Title: Cgas, Cyclic GMP-AMP synthase in Mus musculus [Q8C6L5]

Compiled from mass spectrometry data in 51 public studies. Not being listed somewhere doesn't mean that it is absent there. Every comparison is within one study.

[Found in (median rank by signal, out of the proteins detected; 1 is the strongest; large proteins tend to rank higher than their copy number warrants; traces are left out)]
• blood myeloid cells	#1400 of 6000 (1 study)
• bone marrow inflammatory monocytes	#2300 of 6700 (1 study)
• lung neutrophils	#1900 of 4200 (1 study)
• J774A.1 cells	#2400 of 5900 (1 study)
• induced regulatory T cells	#2000 of 3800 (1 study)
• RAW264.7 cells	#2500 of 5500 (2 studies, 970 to 4000)
• N9 microglia	#2900 of 6300 (1 study)
• bone marrow neutrophils	#2300 of 4100 (2 studies, 2100 to 2500)
• BV-2 cells	#3000 of 6200 (3 studies, 2300 to 4100)
• Ba/F3 cells	#3100 of 5300 (2 studies, 3000 to 3200)
• immortalized macrophages	#3000 of 4900 (1 study)
• CD8+ T cells	#3600 of 6700 (7 studies, 2600 to 4600)
• blood progenitor cells	#4000 of 8300 (1 study)
• bone marrow-derived macrophages	#3600 of 6500 (3 studies, 3400 to 4400)
• MutuDC cells	#3700 of 6400 (1 study)
• embryonic fibroblasts	#4100 of 7700 (3 studies, 410 to 5000)
• preosteoclasts	#3400 of 5600 (1 study)
• immortalized bone marrow-derived macrophages	#3700 of 6300 (1 study)
• natural killer cells	#3200 of 4600 (1 study)
• lung adenocarcinoma cells	#3600 of 5500 (1 study)
• AML cells	#3600 of 5600 (1 study)
• spinal cord macrophages	#4400 of 8400 (1 study)
• cytotoxic T cells	#4100 of 6800 (3 studies, 4000 to 4500)
• hematopoietic progenitor cells	#4100 of 6600 (1 study)
• BMA3.1A7 cells	#3800 of 5500 (1 study)
• IMG microglial cells	#4500 of 7700 (2 studies, 4100 to 4900)
• NIH-3T3 cells	#4300 of 6800 (2 studies, 3900 to 4700)
• microglia	#4500 of 7400 (1 study)
• T cells	#4700 of 7400 (1 study)
• CD4+ T cells	#4600 of 7100 (2 studies, 4600 to 4700)

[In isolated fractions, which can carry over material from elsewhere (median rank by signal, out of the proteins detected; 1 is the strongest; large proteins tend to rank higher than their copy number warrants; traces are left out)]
• bone marrow, cytoplasm	#2000 of 7300 (1 study)

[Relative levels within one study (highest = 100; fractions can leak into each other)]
• fractions of 4T1 cells: small extracellular vesicles 100, blebbisomes 33, large extracellular vesicles 16, 2800 g pellet 13

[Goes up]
• Compound 27 Elovl1 inhibitor (5 days) vs vehicle [cytoplasmic fraction of bone marrow cells from INR leukemic mice co-cultured with bone marrow endothelial cells]: 1.6-fold (n=3)
• CRM12 C. rodentium-attached cells (6 dpi) vs uninfected [EpCAM+ colonic epithelial cells sorted from distal colon of C57BL/6 mice]: 1.4-fold (n=3)
• LPS (6 h) vs untreated [immortalized mouse macrophages (wild type)]: 1.6-fold (n=3)
• wild-type Citrobacter rodentium infection vs uninfected [intestinal epithelial cells isolated from the colon of mice]: 1.3-fold (n=2)

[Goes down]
• C. rodentium-attached vs non-attached cells, wild-type infection at 6 dpi [EpCAM+ colonic epithelial cells sorted from distal colon of C57BL/6 mice]: 2-fold (n=3)
• C. rodentium-attached vs non-attached cells, CRM12 infection at 6 dpi [EpCAM+ colonic epithelial cells sorted from distal colon of C57BL/6 mice]: 1.3-fold (n=3)
• 50 nM rapamycin (40 h) vs DMSO in Elp3 knockout cells [mouse EPP2 pancreatic cancer cells with doxycycline-induced Cas9]: 1.7-fold (n=5)
• IFN-γ and LPS (24 h) vs untreated [mouse RAW264.7 macrophage cell line]: 4.4-fold (n=3, technical repeats)
• IL-1β and IL-23 (psoriatic) vs IL-7 alone (homeostatic) [in vitro-expanded IL-17-producing γδ T cells from mouse lymph nodes]: 1.5-fold (n=12)